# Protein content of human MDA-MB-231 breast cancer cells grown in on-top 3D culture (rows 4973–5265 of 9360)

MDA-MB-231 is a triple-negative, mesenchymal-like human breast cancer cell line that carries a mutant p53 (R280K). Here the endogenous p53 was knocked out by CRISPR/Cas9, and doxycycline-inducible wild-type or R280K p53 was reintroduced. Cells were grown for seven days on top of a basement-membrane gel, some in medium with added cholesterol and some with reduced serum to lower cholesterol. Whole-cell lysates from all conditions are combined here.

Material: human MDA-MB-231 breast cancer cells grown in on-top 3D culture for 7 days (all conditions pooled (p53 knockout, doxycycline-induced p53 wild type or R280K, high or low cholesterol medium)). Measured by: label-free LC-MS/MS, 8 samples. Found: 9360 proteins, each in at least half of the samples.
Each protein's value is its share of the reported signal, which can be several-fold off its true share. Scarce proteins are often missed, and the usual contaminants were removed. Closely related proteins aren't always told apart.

| rank | gene name | share (ppm) |
| --- | --- | --- |
| 4973 | UBAP2 | 11 |
| 4974 | EOGT | 11 |
| 4975 | SNX13 | 11 |
| 4976 | PITPNM1 | 11 |
| 4977 | ZNF217 | 11 |
| 4978 | RMC1 | 11 |
| 4979 | BPGM | 11 |
| 4980 | RCOR3 | 11 |
| 4981 | LONP2 | 11 |
| 4982 | CDC42EP3 | 11 |
| 4983 | TACC3 | 11 |
| 4984 | CCNT1 | 11 |
| 4985 | RASA3 | 11 |
| 4986 | MAPKAPK3 | 11 |
| 4987 | CDK5RAP2 | 11 |
| 4988 | MCUB | 11 |
| 4989 | POLR2J | 11 |
| 4990 | GALNS | 11 |
| 4991 | UBASH3B | 11 |
| 4992 | IFIH1 | 11 |
| 4993 | TTK | 11 |
| 4994 | RBSN | 11 |
| 4995 | USP16 | 11 |
| 4996 | HACL1 | 11 |
| 4997 | PDSS2 | 11 |
| 4998 | JMJD6 | 11 |
| 4999 | MAPKAP1 | 11 |
| 5000 | KIAA2013 | 11 |
| 5001 | CGNL1 | 11 |
| 5002 | Mgu | 11 |
| 5003 | UTP23 | 11 |
| 5004 | TOP3A | 11 |
| 5005 | KIF1C | 11 |
| 5006 | ELP6 | 11 |
| 5007 | SNX14 | 11 |
| 5008 | CDKN2AIPNL | 11 |
| 5009 | RTL8C | 11 |
| 5010 | ATP9B | 11 |
| 5011 | MYO9A | 11 |
| 5012 | SAMD1 | 11 |
| 5013 | CEP131 | 11 |
| 5014 | SGMS1 | 11 |
| 5015 | JADE2 | 11 |
| 5016 | IPO13 | 11 |
| 5017 | TMEM237 | 11 |
| 5018 | XPC | 11 |
| 5019 | TUBGCP4 | 11 |
| 5020 | KCTD5 | 11 |
| 5021 | RILPL1 | 11 |
| 5022 | LZTR1 | 11 |
| 5023 | KLHL11 | 11 |
| 5024 | ITFG1 | 11 |
| 5025 | EMC10 | 11 |
| 5026 | TARBP2 | 11 |
| 5027 | DPY19L4 | 10 |
| 5028 | BMP1 | 10 |
| 5029 | MAN2A2 | 10 |
| 5030 | INTS12 | 10 |
| 5031 | TSEN2 | 10 |
| 5032 | IFNGR1 | 10 |
| 5033 | NAT14 | 10 |
| 5034 | SCO2 | 10 |
| 5035 | VPS53 | 10 |
| 5036 | AGO1 | 10 |
| 5037 | SLC9A7 | 10 |
| 5038 | SKA1 | 10 |
| 5039 | TMUB2 | 10 |
| 5040 | ENPP4 | 10 |
| 5041 | NDE1 | 10 |
| 5042 | TIMM8B | 10 |
| 5043 | BRD3 | 10 |
| 5044 | ISCA1 | 10 |
| 5045 | SPRYD7 | 10 |
| 5046 | MED6 | 10 |
| 5047 | FPGT | 10 |
| 5048 | KAT8 | 10 |
| 5049 | OSGEPL1 | 10 |
| 5050 | EXOSC3 | 10 |
| 5051 | COMTD1 | 10 |
| 5052 | BRD7 | 10 |
| 5053 | RPS27L | 10 |
| 5054 | TKFC | 10 |
| 5055 | ACTR8 | 10 |
| 5056 | COA1 | 10 |
| 5057 | SLC2A3 | 10 |
| 5058 | TUBGCP5 | 10 |
| 5059 | TRIAP1 | 10 |
| 5060 | SMAD3 | 10 |
| 5061 | EIF4EBP1 | 10 |
| 5062 | VSIR | 10 |
| 5063 | TBC1D24 | 10 |
| 5064 | PDZD11 | 10 |
| 5065 | GEMIN6 | 10 |
| 5066 | FARP1 | 10 |
| 5067 | PPP1R14B | 10 |
| 5068 | PDF | 10 |
| 5069 | DENND3 | 10 |
| 5070 | EMSY | 10 |
| 5071 | ALKBH5 | 10 |
| 5072 | NCOA1 | 10 |
| 5073 | OGFOD1 | 10 |
| 5074 | ZNF512B | 10 |
| 5075 | MIS18BP1 | 10 |
| 5076 | TBP | 10 |
| 5077 | CHCHD1 | 10 |
| 5078 | TNFRSF1A | 10 |
| 5079 | SLC1A4 | 10 |
| 5080 | ZBTB11 | 10 |
| 5081 | ATF6B | 10 |
| 5082 | EHMT1 | 10 |
| 5083 | GAS2L1 | 10 |
| 5084 | SPRED1 | 10 |
| 5085 | COMMD5 | 10 |
| 5086 | ECHDC3 | 10 |
| 5087 | CHKA | 10 |
| 5088 | FAM120C | 10 |
| 5089 | B3GALT6 | 10 |
| 5090 | TMEM87A | 10 |
| 5091 | CCDC71L | 10 |
| 5092 | ACVR1 | 10 |
| 5093 | DSN1 | 10 |
| 5094 | PPP6C | 10 |
| 5095 | MTG2 | 10 |
| 5096 | RMND5A | 10 |
| 5097 | ABHD4 | 10 |
| 5098 | ARMCX2 | 10 |
| 5099 | TACC2 | 10 |
| 5100 | CDV3 | 10 |
| 5101 | MKNK1 | 10 |
| 5102 | WDR7 | 9.9 |
| 5103 | GTPBP8 | 9.9 |
| 5104 | TERF2 | 9.9 |
| 5105 | ARRDC1 | 9.9 |
| 5106 | CTDNEP1 | 9.9 |
| 5107 | RAB8A | 9.9 |
| 5108 | CLN3 | 9.9 |
| 5109 | MYL9 | 9.9 |
| 5110 | FHIT | 9.9 |
| 5111 | FASTKD1 | 9.9 |
| 5112 | SKIC3 | 9.8 |
| 5113 | RNF123 | 9.8 |
| 5114 | GPALPP1 | 9.8 |
| 5115 | RHOF | 9.8 |
| 5116 | ERRFI1 | 9.8 |
| 5117 | FAM3A | 9.8 |
| 5118 | RRAGC | 9.8 |
| 5119 | DNAJC5 | 9.8 |
| 5120 | NFATC2IP | 9.8 |
| 5121 | C19orf25 | 9.8 |
| 5122 | PATJ | 9.8 |
| 5123 | ANKRD50 | 9.8 |
| 5124 | SMAD4 | 9.8 |
| 5125 | C1orf198 | 9.8 |
| 5126 | METTL1 | 9.8 |
| 5127 | TCP11L1 | 9.8 |
| 5128 | TUBGCP6 | 9.8 |
| 5129 | CTSF | 9.8 |
| 5130 | TMEM68 | 9.8 |
| 5131 | TLR3 | 9.8 |
| 5132 | DIS3L | 9.8 |
| 5133 | ANKZF1 | 9.8 |
| 5134 | PHLDA1 | 9.7 |
| 5135 | JCAD | 9.7 |
| 5136 | CLSTN3 | 9.7 |
| 5137 | TMEM168 | 9.7 |
| 5138 | PAM | 9.7 |
| 5139 | MLYCD | 9.7 |
| 5140 | PPP2R5E | 9.7 |
| 5141 | UXT | 9.7 |
| 5142 | TBCEL | 9.7 |
| 5143 | PDZD8 | 9.7 |
| 5144 | SOWAHC | 9.7 |
| 5145 | DOCK11 | 9.7 |
| 5146 | SH3BP2 | 9.7 |
| 5147 | CLP1 | 9.7 |
| 5148 | NUDT12 | 9.7 |
| 5149 | LYRM7 | 9.7 |
| 5150 | CGGBP1 | 9.7 |
| 5151 | TMED8 | 9.7 |
| 5152 | TECPR2 | 9.7 |
| 5153 | PYGO2 | 9.7 |
| 5154 | COMMD7 | 9.6 |
| 5155 | ABCB8 | 9.6 |
| 5156 | PTK7 | 9.6 |
| 5157 | FGD4 | 9.6 |
| 5158 | PIK3R1 | 9.6 |
| 5159 | POMK | 9.6 |
| 5160 | BRD9 | 9.6 |
| 5161 | CREBBP | 9.6 |
| 5162 | MOB3A | 9.6 |
| 5163 | PHPT1 | 9.6 |
| 5164 | CGN | 9.6 |
| 5165 | SLC41A3 | 9.6 |
| 5166 | TSTD1 | 9.6 |
| 5167 | PNPLA4 | 9.6 |
| 5168 | UBXN1 | 9.6 |
| 5169 | ZDHHC17 | 9.6 |
| 5170 | EFEMP1 | 9.5 |
| 5171 | ATP6V1D | 9.5 |
| 5172 | C2CD2 | 9.5 |
| 5173 | GMEB1 | 9.5 |
| 5174 | MLKL | 9.5 |
| 5175 | TAX1BP3 | 9.5 |
| 5176 | NANP | 9.5 |
| 5177 | UHRF2 | 9.5 |
| 5178 | VRK2 | 9.5 |
| 5179 | STX17 | 9.5 |
| 5180 | PI4KB | 9.5 |
| 5181 | SARDH | 9.5 |
| 5182 | ASCC1 | 9.5 |
| 5183 | MAP3K4 | 9.5 |
| 5184 | PHF8 | 9.5 |
| 5185 | CA2 | 9.5 |
| 5186 | BSDC1 | 9.4 |
| 5187 | VMA12 | 9.4 |
| 5188 | ANKRD13A | 9.4 |
| 5189 | TBC1D8B | 9.4 |
| 5190 | CUX1 | 9.4 |
| 5191 | HAUS3 | 9.4 |
| 5192 | VPS26C | 9.4 |
| 5193 | ATF7IP | 9.4 |
| 5194 | SLC7A2 | 9.4 |
| 5195 | ITPRIP | 9.4 |
| 5196 | GNAO1 | 9.4 |
| 5197 | TOR2A | 9.4 |
| 5198 | ERCC5 | 9.4 |
| 5199 | CETN2 | 9.4 |
| 5200 | ZDHHC20 | 9.4 |
| 5201 | SLC25A30 | 9.4 |
| 5202 | EEPD1 | 9.4 |
| 5203 | UBE2R2 | 9.4 |
| 5204 | TRIM2 | 9.4 |
| 5205 | PRCC | 9.4 |
| 5206 | SDE2 | 9.4 |
| 5207 | GMEB2 | 9.4 |
| 5208 | TAMM41 | 9.4 |
| 5209 | PINX1 | 9.4 |
| 5210 | RAB24 | 9.4 |
| 5211 | STK25 | 9.4 |
| 5212 | SLC20A1 | 9.3 |
| 5213 | TEAD3 | 9.3 |
| 5214 | COX11 | 9.3 |
| 5215 | CDK5RAP1 | 9.3 |
| 5216 | ANKMY2 | 9.3 |
| 5217 | HMG20A | 9.3 |
| 5218 | ZHX3 | 9.3 |
| 5219 | RANBP6 | 9.3 |
| 5220 | GGA3 | 9.3 |
| 5221 | TPST1 | 9.3 |
| 5222 | TMEM62 | 9.3 |
| 5223 | PLPP2 | 9.3 |
| 5224 | PPP2R2D | 9.3 |
| 5225 | ITGB3 | 9.3 |
| 5226 | CENPU | 9.3 |
| 5227 | CRISPLD2 | 9.3 |
| 5228 | LSR | 9.3 |
| 5229 | PRKACB | 9.3 |
| 5230 | CCDC174 | 9.3 |
| 5231 | PAXIP1 | 9.3 |
| 5232 | SMG9 | 9.3 |
| 5233 | KCTD18 | 9.2 |
| 5234 | ATRN | 9.2 |
| 5235 | ACSM3 | 9.2 |
| 5236 | NFKBIB | 9.2 |
| 5237 | MT-ND4 | 9.2 |
| 5238 | TMEM14C | 9.2 |
| 5239 | ERBB2 | 9.2 |
| 5240 | FOXP4 | 9.2 |
| 5241 | ARID4B | 9.2 |
| 5242 | CDK5 | 9.2 |
| 5243 | KYNU | 9.2 |
| 5244 | ALG11 | 9.2 |
| 5245 | DDB2 | 9.2 |
| 5246 | FMNL3 | 9.2 |
| 5247 | LTBP3 | 9.2 |
| 5248 | SGCE | 9.2 |
| 5249 | CLK2 | 9.2 |
| 5250 | GPATCH11 | 9.2 |
| 5251 | MTCL1 | 9.2 |
| 5252 | FNTB | 9.2 |
| 5253 | CDC42EP4 | 9.2 |
| 5254 | RBM15B | 9.1 |
| 5255 | CBX2 | 9.1 |
| 5256 | GTPBP2 | 9.1 |
| 5257 | FBXO3 | 9.1 |
| 5258 | SGO2 | 9.1 |
| 5259 | PRDM10 | 9.1 |
| 5260 | KCMF1 | 9.1 |
| 5261 | PLXNA2 | 9.1 |
| 5262 | USP33 | 9.1 |
| 5263 | PIK3CB | 9.1 |
| 5264 | FOSL2 | 9.1 |
| 5265 | ATP10D | 9.1 |